copz1 Coatomer subunit zeta, Danio rerio [F1QFP1]

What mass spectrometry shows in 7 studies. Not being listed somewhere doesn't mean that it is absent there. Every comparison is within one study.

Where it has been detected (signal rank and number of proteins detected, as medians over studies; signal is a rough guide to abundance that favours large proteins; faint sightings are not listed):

- PAC2 cells — no. 880 of 6400 (1 study)
- endothelial cells — no. 540 of 2000 (1 study)
- liver — no. 1700 of 5200 (1 study)
- larval trunk — no. 1900 of 5700 (1 study)
- atrium — no. 2100 of 5300 (1 study)
- ventricle — no. 2000 of 5000 (1 study)
- larva — no. 2900 of 6000 (1 study)
- sperm — no. 3200 of 4700 (1 study)